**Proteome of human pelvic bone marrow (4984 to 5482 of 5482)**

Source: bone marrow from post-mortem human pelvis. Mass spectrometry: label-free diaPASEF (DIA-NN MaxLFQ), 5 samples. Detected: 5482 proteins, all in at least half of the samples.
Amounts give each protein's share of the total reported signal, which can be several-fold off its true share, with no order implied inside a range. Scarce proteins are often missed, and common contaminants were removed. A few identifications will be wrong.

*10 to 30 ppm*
* AAMDC (Mth938 domain-containing protein)
* ABHD6 (Monoacylglycerol lipase ABHD6)
* ACAD10 (Acyl-CoA dehydrogenase family member 10)
* ACADL (Long-chain specific acyl-CoA dehydrogenase, mitochondrial)
* ACBD3 (Golgi resident protein GCP60)
* ACOT11 (Acyl-coenzyme A thioesterase 11)
* ADAP2 (Arf-GAP with dual PH domain-containing protein 2)
* ADI1 (Acireductone dioxygenase)
* ADPRS (ADP-ribosylhydrolase ARH3)
* ADRM1 (Proteasomal ubiquitin receptor ADRM1)
* AGPAT3 (1-acyl-sn-glycerol-3-phosphate acyltransferase gamma)
* AKAP12 (A-kinase anchor protein 12)
* ALOX12 (Polyunsaturated fatty acid lipoxygenase ALOX12)
* ANKRD28 (Serine/threonine-protein phosphatase 6 regulatory ankyrin repeat subunit A)
* AP3M2 (AP-3 complex subunit mu-2)
* AP5B1 (AP-5 complex subunit beta-1)
* AP5Z1 (AP-5 complex subunit zeta-1)
* APOC2 (Apolipoprotein C-II)
* APPL2 (DCC-interacting protein 13-beta)
* ARFGAP3 (ADP-ribosylation factor GTPase-activating protein 3)
* ARHGAP19 (Rho GTPase-activating protein 19)
* ARHGEF40 (Rho guanine nucleotide exchange factor 40)
* ATRX (Transcriptional regulator ATRX)
* ATXN2 (Ataxin-2)
* B3GALT6 (Beta-1,3-galactosyltransferase 6)
* BASP1 (Brain acid soluble protein 1)
* BCAS3 (BCAS3 microtubule associated cell migration factor)
* BIN3 (Bridging integrator 3)
* BMS1 (Ribosome biogenesis protein BMS1 homolog)
* BMX (Cytoplasmic tyrosine-protein kinase BMX)
* BORCS5 (BLOC-1-related complex subunit 5)
* BRCA1 (Breast cancer type 1 susceptibility protein)
* BSPRY (B box and SPRY domain-containing protein)
* C4B (Complement C4-B)
* C4BPB (C4b-binding protein beta chain)
* C7 (Complement component C7)
* CAMK2B/CAMK2G (Calcium/calmodulin-dependent protein kinase type II subunit beta)
* CASC3 (Protein CASC3)
* CASK (Peripheral plasma membrane protein CASK)
* CASP4 (Caspase-4)
* CCDC40 (Coiled-coil domain-containing protein 40)
* CCPG1 (Cell cycle progression protein 1)
* CD180 (CD180 antigen)
* CDIPT (CDP-diacylglycerol--inositol 3-phosphatidyltransferase)
* CDK13/CDK12 (Cyclin-dependent kinase 13)
* CDK19 (Cyclin-dependent kinase 19)
* CDKN2AIP (CDKN2A-interacting protein)
* CDYL (Chromodomain Y-like protein)
* CENPK (Centromere protein K)
* CENPN (Centromere protein N)
* CENPO (Centromere protein O)
* CENPT (Centromere protein T)
* CENPX (Centromere protein X)
* CEP170 (Centrosomal protein of 170 kDa)
* CFAP20 (Cilia- and flagella-associated protein 20)
* CHAF1B (Chromatin assembly factor 1 subunit B)
* CHD2 (Chromodomain-helicase-DNA-binding protein 2)
* CHST13 (Carbohydrate sulfotransferase 13)
* CHTOP (Chromatin target of PRMT1 protein)
* CLEC4D (C-type lectin domain family 4 member D)
* CMSS1 (Protein CMSS1)
* CNOT6L (CCR4-NOT transcription complex subunit 6-like)
* COG2 (Conserved oligomeric Golgi complex subunit 2)
* COPZ1 (Coatomer subunit zeta-1)
* CPTP (Ceramide-1-phosphate transfer protein)
* CRELD1 (Protein disulfide isomerase CRELD1)
* CXCR2 (C-X-C chemokine receptor type 2)
* CYP20A1 (Cytochrome P450 20A1)
* CYP51A1 (Lanosterol 14-alpha demethylase)
* DCAF13 (DDB1- and CUL4-associated factor 13)
* DCAF5 (DDB1- and CUL4-associated factor 5)
* DCP2 (m7GpppN-mRNA hydrolase)
* DDX28 (Probable ATP-dependent RNA helicase DDX28)
* DDX31 (ATP-dependent DNA helicase DDX31)
* DHRSX (Polyprenol dehydrogenase)
* DHX33 (ATP-dependent RNA helicase DHX33)
* DHX8 (ATP-dependent RNA helicase DHX8)
* DNAJB4 (DnaJ homolog subfamily B member 4)
* DNAJC16 (DnaJ homolog subfamily C member 16)
* DNAJC19 (Mitochondrial import inner membrane translocase subunit TIM14)
* DNTTIP2 (Deoxynucleotidyltransferase terminal-interacting protein 2)
* DOCK6 (Dedicator of cytokinesis protein 6)
* DOCK7 (Dedicator of cytokinesis protein 7)
* DOLPP1 (Dolichyldiphosphatase 1)
* ELMOD2 (ELMO domain-containing protein 2)
* EMC3 (ER membrane protein complex subunit 3)
* EMG1 (Ribosomal RNA small subunit methyltransferase NEP1)
* EPHX2 (Bifunctional epoxide hydrolase 2)
* EPS8L1 (Epidermal growth factor receptor kinase substrate 8-like protein 1)
* EXOSC9 (Exosome complex component RRP45)
* FBXL15 (F-box/LRR-repeat protein 15)
* FBXL8 (F-box/LRR-repeat protein 8)
* GATAD2B (Transcriptional repressor p66-beta)
* GDAP1 (Ganglioside-induced differentiation-associated protein 1)
* GOLGA7 (Golgin subfamily A member 7)
* GOSR1 (Golgi SNAP receptor complex member 1)
* GRSF1 (G-rich sequence factor 1)
* GRWD1 (Glutamate-rich WD repeat-containing protein 1)
* GTF2E1 (General transcription factor IIE subunit 1)
* GTPBP3 (5-taurinomethyluridine-[tRNA] synthase subunit GTPB3, mitochondrial)
* GTPBP6 (Putative GTP-binding protein 6)
* GUF1 (Translation factor GUF1, mitochondrial)
* HAUS8 (HAUS augmin-like complex subunit 8)
* HCFC2 (Host cell factor 2)
* HEATR5A (HEAT repeat-containing protein 5A)
* HID1 (Protein HID1)
* HLA-F (HLA class I histocompatibility antigen, alpha chain F)
* HMCES (Abasic site processing protein HMCES)
* HNRNPH2 (Heterogeneous nuclear ribonucleoprotein H2)
* HPGDS (Hematopoietic prostaglandin D synthase)
* HPS6 (BLOC-2 complex member HPS6)
* IGKV1-17 (Immunoglobulin kappa variable 1-17)
* IGLV3-9/IGLV3-21 (Immunoglobulin lambda variable 3-9)
* INTS8 (Integrator complex subunit 8)
* INTS9 (Integrator complex subunit 9)
* ISLR (Immunoglobulin superfamily containing leucine-rich repeat protein)
* IVNS1ABP (Influenza virus NS1A-binding protein)
* JAGN1 (Protein jagunal homolog 1)
* JMJD6 (Bifunctional arginine demethylase and lysyl-hydroxylase JMJD6)
* KCNN4 (Intermediate conductance calcium-activated potassium channel protein 4)
* KCTD18 (BTB/POZ domain-containing protein KCTD18)
* KGD4 (Alpha-ketoglutarate dehydrogenase component 4)
* KIF13B (Kinesin-like protein KIF13B)
* KIF14 (Kinesin-like protein KIF14)
* LEMD3 (Inner nuclear membrane protein Man1)
* LENG1 (Leukocyte receptor cluster member 1)
* LLGL1 (Lethal(2) giant larvae protein homolog 1)
* LPP (Lipoma-preferred partner)
* LRRC14 (Leucine-rich repeat-containing protein 14)
* LRRC8D (Volume-regulated anion channel subunit LRRC8D)
* LSM14B (Protein LSM14 homolog B)
* LTB4R (Leukotriene B4 receptor 1)
* LTV1 (Protein LTV1 homolog)
* LZTR1 (Leucine-zipper-like transcriptional regulator 1)
* MAN1A2 (Mannosyl-oligosaccharide 1,2-alpha-mannosidase IB)
* MAN2B2 (Epididymis-specific alpha-mannosidase)
* MAP2K4 (Dual specificity mitogen-activated protein kinase kinase 4)
* MAP4 (Microtubule-associated protein 4)
* MBD4 (Methyl-CpG-binding domain protein 4)
* MCM3AP (Germinal-center associated nuclear protein)
* MECP2 (Methyl-CpG-binding protein 2)
* MED30 (Mediator of RNA polymerase II transcription subunit 30)
* METTL1 (tRNA (guanine-N(7)-)-methyltransferase)
* MGME1 (Mitochondrial genome maintenance exonuclease 1)
* MGST1 (Microsomal glutathione S-transferase 1)
* MICALL1 (MICAL-like protein 1)
* MRC2 (C-type mannose receptor 2)
* MROH2B (Maestro heat-like repeat-containing protein family member 2B)
* MRPL1 (Large ribosomal subunit protein uL1m)
* MRPL2 (Large ribosomal subunit protein uL2m)
* MRPL49 (Large ribosomal subunit protein mL49)
* MSI2 (RNA-binding protein Musashi homolog 2)
* MTARC2 (Mitochondrial amidoxime reducing component 2)
* MTHFR (Methylenetetrahydrofolate reductase (NADPH))
* MTMR4 (Phosphatidylinositol-3,5-bisphosphate 3-phosphatase MTMR4)
* MYBPC2 (Myosin-binding protein C, fast-type)
* MYOT (Myotilin)
* NBR1 (Next to BRCA1 gene 1 protein)
* NCAPD3 (Condensin-2 complex subunit D3)
* NCDN (Neurochondrin)
* NCKIPSD (NCK-interacting protein with SH3 domain)
* NCOA2 (Nuclear receptor coactivator 2)
* NCOR2 (Nuclear receptor corepressor 2)
* NDRG3 (Protein NDRG3)
* NDUFB3 (NADH dehydrogenase [ubiquinone] 1 beta subcomplex subunit 3)
* NF1 (Neurofibromin)
* NGLY1 (Peptide-N(4)-(N-acetyl-beta-glucosaminyl)asparagine amidase)
* NIFK (MKI67 FHA domain-interacting nucleolar phosphoprotein)
* NIP7 (60S ribosome subunit biogenesis protein NIP7 homolog)
* NISCH (Nischarin)
* NOL7 (U3 small nucleolar RNA-associated protein NOL7)
* NOS3 (Nitric oxide synthase 3)
* NPEPL1 (Probable aminopeptidase NPEPL1)
* NR3C1 (Glucocorticoid receptor)
* NRAS (GTPase NRas)
* NSUN4 (5-cytosine rRNA methyltransferase NSUN4)
* NUBPL (Iron-sulfur cluster transfer protein NUBPL)
* NUDT2 (Bis(5'-nucleosyl)-tetraphosphatase [asymmetrical])
* NUF2 (Kinetochore protein Nuf2)
* ORC1 (Origin recognition complex subunit 1)
* OSBPL2 (Oxysterol-binding protein-related protein 2)
* OSBPL3 (Oxysterol-binding protein-related protein 3)
* OSBPL5 (Oxysterol-binding protein-related protein 5)
* OSTM1 (Osteopetrosis-associated transmembrane protein 1)
* PAF1 (RNA polymerase II-associated factor 1 homolog)
* PAN2 (PAN2-PAN3 deadenylation complex catalytic subunit PAN2)
* PARG (Poly(ADP-ribose) glycohydrolase)
* PARP4 (Protein mono-ADP-ribosyltransferase PARP4)
* PAXIP1 (PAX-interacting protein 1)
* PCK1 (Phosphoenolpyruvate carboxykinase, cytosolic [GTP])
* PFKFB1 (6-phosphofructo-2-kinase/fructose-2,6-bisphosphatase 1)
* PI4K2B (Phosphatidylinositol 4-kinase type 2-beta)
* PIK3CB (Phosphatidylinositol 4,5-bisphosphate 3-kinase catalytic subunit beta isoform)
* PIP4P2 (Type 2 phosphatidylinositol 4,5-bisphosphate 4-phosphatase)
* PLOD2 (Procollagen-lysine,2-oxoglutarate 5-dioxygenase 2)
* PLS1 (Plastin-1)
* POLB (DNA polymerase beta)
* POLE3 (DNA polymerase epsilon subunit 3)
* POLR1A (DNA-directed RNA polymerase I subunit RPA1)
* POLR2H (DNA-directed RNA polymerases I, II, and III subunit RPABC3)
* PON2 (Serum paraoxonase/arylesterase 2)
* PPIC (Peptidyl-prolyl cis-trans isomerase C)
* PPIE (Peptidyl-prolyl cis-trans isomerase E)
* PPP1R18 (Phostensin)
* PPP4R3B (Serine/threonine-protein phosphatase 4 regulatory subunit 3B)
* PPP5C (Serine/threonine-protein phosphatase 5)
* PRPF38A (Pre-mRNA-splicing factor 38A)
* PRUNE2 (Protein prune homolog 2)
* PTDSS1 (Phosphatidylserine synthase 1)
* PTGES2 (Prostaglandin E synthase 2)
* PTRH1 (Peptidyl-tRNA hydrolase)
* PTRH2 (Peptidyl-tRNA hydrolase 2, mitochondrial)
* PXDN (Peroxidasin homolog)
* PXMP4 (Peroxisomal membrane protein 4)
* RAB13 (Ras-related protein Rab-13)
* RAB33A/RAB33B (Ras-related protein Rab-33A)
* RAB6B (Ras-related protein Rab-6B)
* RARS2 (Probable arginine--tRNA ligase, mitochondrial)
* RASA1 (Ras GTPase-activating protein 1)
* RBL1 (Retinoblastoma-like protein 1)
* RCN3 (Reticulocalbin-3)
* RINT1 (RAD50-interacting protein 1)
* RLIG1 (RNA ligase 1)
* RMDN2 (Regulator of microtubule dynamics protein 2)
* RNF130 (E3 ubiquitin-protein ligase RNF130)
* RNF149 (E3 ubiquitin-protein ligase RNF149)
* RNGTT (mRNA-capping enzyme)
* RNPC3 (RNA-binding region-containing protein 3)
* RPS6KA5 (Ribosomal protein S6 kinase alpha-5)
* RPTOR (Regulatory-associated protein of mTOR)
* RYR2 (Ryanodine receptor 2)
* SAP130 (Histone deacetylase complex subunit SAP130)
* SAP30BP (SAP30-binding protein)
* SBNO2 (Protein strawberry notch homolog 2)
* SCAF11 (Protein SCAF11)
* SCRN3 (Secernin-3)
* SEC61G (Protein transport protein Sec61 subunit gamma)
* SENP1 (Sentrin-specific protease 1)
* SEPSECS (O-phosphoseryl-tRNA(Sec) selenium transferase)
* SEPTIN4 (Septin-4)
* SERPINA10 (Protein Z-dependent protease inhibitor)
* SERPINE2 (Glia-derived nexin)
* SETD1A (Histone-lysine N-methyltransferase SETD1A)
* SETD3 (Actin-histidine N-methyltransferase)
* SGK3 (Serine/threonine-protein kinase Sgk3)
* SIDT2 (SID1 transmembrane family member 2)
* SIRT3 (NAD-dependent protein deacetylase sirtuin-3, mitochondrial)
* SLC12A9 (Solute carrier family 12 member 9)
* SLC27A4 (Long-chain fatty acid transport protein 4)
* SLC35B2 (Adenosine 3'-phospho 5'-phosphosulfate transporter 1)
* SLX9 (Ribosome biogenesis protein SLX9 homolog)
* SMDT1 (Essential MCU regulator, mitochondrial)
* SMYD5 (Protein-lysine N-trimethyltransferase SMYD5)
* SNX29 (Sorting nexin-29)
* SNX30 (Sorting nexin-30)
* SPNS1 (Protein spinster homolog 1)
* SPNS3 (Protein spinster homolog 3)
* SRFBP1 (Serum response factor-binding protein 1)
* SRL (Sarcalumenin)
* STMN2 (Stathmin-2)
* STRADA (STE20-related kinase adapter protein alpha)
* SULT1B1 (Sulfotransferase 1B1)
* SUN1 (SUN domain-containing protein 1)
* SYNJ1 (Synaptojanin-1)
* SYVN1 (E3 ubiquitin-protein ligase synoviolin)
* SZT2 (KICSTOR complex protein SZT2)
* TAFAZZIN (Tafazzin)
* TAL1 (T-cell acute lymphocytic leukemia protein 1)
* TANK (TRAF family member-associated NF-kappa-B activator)
* TBC1D23 (TBC1 domain family member 23)
* TFB2M (Dimethyladenosine transferase 2, mitochondrial)
* TGOLN2 (Trans-Golgi network integral membrane protein 2)
* THAP4 (Peroxynitrite isomerase THAP4)
* TIMMDC1 (Complex I assembly factor TIMMDC1, mitochondrial)
* TLCD4 (TLC domain-containing protein 4)
* TLR2 (Toll-like receptor 2)
* TMEM41B (Transmembrane protein 41B)
* TMEM87A (Transmembrane protein 87A)
* TNNT1 (Troponin T, slow skeletal muscle)
* TOPBP1 (DNA topoisomerase 2-binding protein 1)
* TOR2A (Torsin-2A)
* TPRKB (EKC/KEOPS complex subunit TPRKB)
* TRIM11 (E3 ubiquitin-protein ligase TRIM11)
* TRIM72 (Tripartite motif-containing protein 72)
* TTC17 (Tetratricopeptide repeat protein 17)
* TTC38 (Tetratricopeptide repeat protein 38)
* TTC7A (Tetratricopeptide repeat protein 7A)
* TXNDC15 (Thioredoxin domain-containing protein 15)
* TYK2 (Non-receptor tyrosine-protein kinase TYK2)
* UBAP2L (Ubiquitin-associated protein 2-like)
* UBE2H (Ubiquitin-conjugating enzyme E2 H)
* UBE2J1 (Ubiquitin-conjugating enzyme E2 J1)
* UBXN7 (UBX domain-containing protein 7)
* URB1 (Nucleolar pre-ribosomal-associated protein 1)
* USP34 (Ubiquitin carboxyl-terminal hydrolase 34)
* VPS50 (Syndetin)
* VWA1 (von Willebrand factor A domain-containing protein 1)
* WDFY3 (WD repeat and FYVE domain-containing protein 3)
* WFS1 (Wolframin)
* XPO6 (Exportin-6)
* XYLB (Xylulose kinase)
* ZC3H4 (Zinc finger CCCH domain-containing protein 4)
* ZFPM1 (Zinc finger protein ZFPM1)
* ZFX (Zinc finger X-chromosomal protein)
* ZGPAT (Zinc finger CCCH-type with G patch domain-containing protein)
* ZNF146 (Zinc finger protein OZF)
* ZNG1F/ZNG1C/ZNG1E (Zinc-regulated GTPase metalloprotein activator 1F)
* ZSWIM8 (Zinc finger SWIM domain-containing protein 8)

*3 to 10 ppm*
* ADGRE3 (Adhesion G protein-coupled receptor E3)
* AKAP11 (A-kinase anchor protein 11)
* ALCAM (CD166 antigen)
* AMMECR1 (Nuclear protein AMMECR1)
* AP4B1 (AP-4 complex subunit beta-1)
* APOBEC3C (DNA dC->dU-editing enzyme APOBEC-3C)
* ARFIP2 (Arfaptin-2)
* ARHGEF10/ARHGEF10L (Rho guanine nucleotide exchange factor 10)
* ARL4A (ADP-ribosylation factor-like protein 4A)
* ARPIN (Arpin)
* ATL1 (Atlastin-1)
* ATPAF2 (ATP synthase mitochondrial F1 complex assembly factor 2)
* BAG5 (BAG family molecular chaperone regulator 5)
* C11orf98 (Uncharacterized protein C11orf98)
* C1QA (Complement C1q subcomponent subunit A)
* C1RL (Complement C1r subcomponent-like protein)
* C8orf82 (UPF0598 protein C8orf82)
* CARNMT1 (Carnosine N-methyltransferase)
* CBX1 (Chromobox protein homolog 1)
* CCNL2 (Cyclin-L2)
* CCP110 (Centriolar coiled-coil protein of 110 kDa)
* CD4 (T-cell surface glycoprotein CD4)
* CD72 (B-cell differentiation antigen CD72)
* CDC45 (Cell division control protein 45 homolog)
* CDKN2C (Cyclin-dependent kinase 4 inhibitor C)
* CENPE (Centromere-associated protein E)
* CENPM (Centromere protein M)
* CEP350 (Centrosome-associated protein 350)
* CERS5 (Ceramide synthase 5)
* CFAP410 (Cilia- and flagella-associated protein 410)
* CHMP2B (Charged multivesicular body protein 2b)
* COMTD1 (Catechol O-methyltransferase domain-containing protein 1)
* COQ7 (NADPH-dependent 3-demethoxyubiquinone 3-hydroxylase, mitochondrial)
* CPEB4 (Cytoplasmic polyadenylation element-binding protein 4)
* CRISP3 (Cysteine-rich secretory protein 3)
* CUL7 (Cullin-7)
* CWC27 (Spliceosome-associated protein CWC27 homolog)
* DCP1A (mRNA-decapping enzyme 1A)
* DDA1 (DET1- and DDB1-associated protein 1)
* DHX40 (Probable ATP-dependent RNA helicase DHX40)
* DPY19L1 (Protein C-mannosyl-transferase DPY19L1)
* DPYSL4 (Dihydropyrimidinase-related protein 4)
* ECT2 (Protein ECT2)
* ELP5 (Elongator complex protein 5)
* ENPP2 (Autotaxin)
* EP400 (E1A-binding protein p400)
* EVI2B (Protein EVI2B)
* EXOSC8 (Exosome complex component RRP43)
* FAM234A (Protein FAM234A)
* FAM3A (Protein FAM3A)
* FGD4 (FYVE, RhoGEF and PH domain-containing protein 4)
* FHIP1B (FHF complex subunit HOOK-interacting protein 1B)
* FIG4 (Polyphosphoinositide phosphatase)
* FNDC3B (Fibronectin type III domain-containing protein 3B)
* GABPB1 (GA-binding protein subunit beta-1)
* GLT8D1 (Glycosyltransferase 8 domain-containing protein 1)
* GNPNAT1 (Glucosamine 6-phosphate N-acetyltransferase)
* GPAT3 (Glycerol-3-phosphate acyltransferase 3)
* GSTZ1 (Maleylacetoacetate isomerase)
* GUCD1 (Protein GUCD1)
* GZMH (Granzyme H)
* HIRA (Protein HIRA)
* HLA-B (HLA class I histocompatibility antigen, B alpha chain)
* HMGN1 (Non-histone chromosomal protein HMG-14)
* HPS5 (BLOC-2 complex member HPS5)
* HSPA12B (Heat shock 70 kDa protein 12B)
* HYPK (Huntingtin-interacting protein K)
* IGHV1-2 (Immunoglobulin heavy variable 1-2)
* IGHV2-5 (Immunoglobulin heavy variable 2-5)
* IGKV1-27 (Immunoglobulin kappa variable 1-27)
* IKZF3 (Zinc finger protein Aiolos)
* IL17RA (Interleukin-17 receptor A)
* INTS4 (Integrator complex subunit 4)
* IPO13 (Importin-13)
* IRS2 (Insulin receptor substrate 2)
* ITFG2 (KICSTOR complex protein ITFG2)
* ITM2B (Integral membrane protein 2B)
* JUP (Junction plakoglobin)
* KALRN (Kalirin)
* KCTD21 (BTB/POZ domain-containing protein KCTD21)
* KIF18B (Kinesin-like protein KIF18B)
* KMT5A (N-lysine methyltransferase KMT5A)
* LARP4 (La-related protein 4)
* LIG4 (DNA ligase 4)
* LMF1 (Lipase maturation factor 1)
* LRR1 (Leucine-rich repeat protein 1)
* LRRC58 (Leucine-rich repeat-containing protein 58)
* MAP3K20 (Mitogen-activated protein kinase kinase kinase 20)
* MARCKS (Myristoylated alanine-rich C-kinase substrate)
* MED6 (Mediator of RNA polymerase II transcription subunit 6)
* MGAT5 (Alpha-1,6-mannosylglycoprotein 6-beta-N-acetylglucosaminyltransferase A)
* MICU2 (Calcium uptake protein 2, mitochondrial)
* MIF4GD (MIF4G domain-containing protein)
* MLST8 (Target of rapamycin complex subunit LST8)
* MMAA (Methylmalonic aciduria type A protein, mitochondrial)
* MPDU1 (Mannose-P-dolichol utilization defect 1 protein)
* MRM3 (rRNA methyltransferase 3, mitochondrial)
* MRPL20 (Large ribosomal subunit protein bL20m)
* MRPL30 (Large ribosomal subunit protein uL30m)
* MRPL40 (Large ribosomal subunit protein mL40)
* MVK (Mevalonate kinase)
* NCBP2 (Nuclear cap-binding protein subunit 2)
* NCOA7 (Nuclear receptor coactivator 7)
* NELFA (Negative elongation factor A)
* NFAM1 (NFAT activation molecule 1)
* NGDN (Neuroguidin)
* NHERF2 (Na(+)/H(+) exchange regulatory cofactor NHE-RF2)
* NHSL2 (NHS-like protein 2)
* NIN (Ninein)
* NMD3 (60S ribosomal export protein NMD3)
* NOL8 (Nucleolar protein 8)
* NPRL3 (GATOR1 complex protein NPRL3)
* NUBP1 (Cytosolic Fe-S cluster assembly factor NUBP1)
* NUDT4B/NUDT4 (Diphosphoinositol polyphosphate phosphohydrolase NUDT4B)
* NUDT9 (ADP-ribose pyrophosphatase, mitochondrial)
* OGFOD2 (2-oxoglutarate and iron-dependent oxygenase domain-containing protein 2)
* ORC3 (Origin recognition complex subunit 3)
* OTUD7B (OTU domain-containing protein 7B)
* PDLIM2 (PDZ and LIM domain protein 2)
* PEX3 (Peroxisomal biogenesis factor 3)
* PHIP (PH-interacting protein)
* PICK1 (PRKCA-binding protein)
* PKP2 (Plakophilin-2)
* POLR2M (DNA-directed RNA polymerase II subunit GRINL1A)
* PPP1R10 (Serine/threonine-protein phosphatase 1 regulatory subunit 10)
* PRORP (Mitochondrial ribonuclease P catalytic subunit)
* PRXL2B (Prostamide/prostaglandin F synthase)
* PTMS (Parathymosin)
* RAB12 (Ras-related protein Rab-12)
* RAB30 (Ras-related protein Rab-30)
* RAB42 (Ras-related protein Rab-42)
* RAB5A (Ras-related protein Rab-5A)
* RARRES2 (Retinoic acid receptor responder protein 2)
* RBM19 (Probable RNA-binding protein 19)
* RDH13 (Retinol dehydrogenase 13)
* REEP5 (Receptor expression-enhancing protein 5)
* RIOX1 (Ribosomal oxygenase 1)
* RMND1 (Required for meiotic nuclear division protein 1 homolog)
* RNF135 (E3 ubiquitin-protein ligase RNF135)
* RPS6KB2 (Ribosomal protein S6 kinase beta-2)
* RRAS2 (Ras-related protein R-Ras2)
* RREB1 (Ras-responsive element-binding protein 1)
* RXRB (Retinoic acid receptor RXR-beta)
* S100A16 (Protein S100-A16)
* SCYL3 (Protein-associating with the carboxyl-terminal domain of ezrin)
* SDHD (Succinate dehydrogenase [ubiquinone] cytochrome b small subunit, mitochondrial)
* SELENOM (Selenoprotein M)
* SERPINA7 (Thyroxine-binding globulin)
* SHPRH (E3 ubiquitin-protein ligase SHPRH)
* SHTN1 (Shootin-1)
* SIGIRR (Single Ig IL-1-related receptor)
* SIKE1 (Suppressor of IKBKE 1)
* SLC25A17 (Peroxisomal membrane protein PMP34)
* SLC25A21 (Mitochondrial 2-oxodicarboxylate carrier)
* SLC2A5 (Solute carrier family 2, facilitated glucose transporter member 5)
* SLC33A1 (Acetyl-coenzyme A transporter 1)
* SOAT1 (Sterol O-acyltransferase 1)
* SP140 (Nuclear body protein SP140)
* SYDE1 (Rho GTPase-activating protein SYDE1)
* TAF5L (TAF5-like RNA polymerase II p300/CBP-associated factor-associated factor 65 kDa subunit 5L)
* TAF9 (Transcription initiation factor TFIID subunit 9)
* TAMM41 (Phosphatidate cytidylyltransferase, mitochondrial)
* TANGO6 (Transport and Golgi organization protein 6 homolog)
* TCF3 (Transcription factor E2-alpha)
* TFCP2 (Alpha-globin transcription factor CP2)
* THADA (tRNA (32-2'-O)-methyltransferase regulator THADA)
* TMBIM1 (Protein lifeguard 3)
* TMEM102 (Transmembrane protein 102)
* TMEM259 (Membralin)
* TMEM38B (Trimeric intracellular cation channel type B)
* TOMM40L (Mitochondrial import receptor subunit TOM40B)
* TOR1AIP2 (Torsin-1A-interacting protein 2)
* TPD52 (Tumor protein D52)
* TTI2 (TELO2-interacting protein 2)
* TXNIP (Thioredoxin-interacting protein)
* UBE2T (Ubiquitin-conjugating enzyme E2 T)
* UST (Uronyl 2-sulfotransferase)
* VARS2 (Valine--tRNA ligase, mitochondrial)
* VKORC1 (Vitamin K epoxide reductase complex subunit 1)
* WDR59 (GATOR2 complex protein WDR59)
* WDR62 (WD repeat-containing protein 62)
* YEATS4 (YEATS domain-containing protein 4)
* ZBED1 (E3 SUMO-protein ligase ZBED1)
* ZUP1 (Zinc finger-containing ubiquitin peptidase 1)

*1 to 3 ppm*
* FXR2 (RNA-binding protein FXR2)
* KDELR2 (ER lumen protein-retaining receptor 2)
* NOL3 (Nucleolar protein 3)
* PLA2G15 (Lysosomal phospholipase A and acyltransferase)
* SMC6 (Structural maintenance of chromosomes protein 6)
* SYNGR1 (Synaptogyrin-1)
* YBX1 (Y-box-binding protein 1)